G1T974 – Glyco_hydro_63N domain-containing protein in Oryctolagus cuniculus

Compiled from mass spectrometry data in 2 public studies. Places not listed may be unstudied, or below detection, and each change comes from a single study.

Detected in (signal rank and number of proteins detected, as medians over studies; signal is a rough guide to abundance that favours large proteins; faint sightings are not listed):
- liver (Oryctolagus cuniculus with Rabbit haemorrhagic disease virus) | no. 600 of 1200 (1 study)
- liver | no. 790 of 1100 (1 study)
- heart left ventricle | no. 2800 of 4300 (1 study)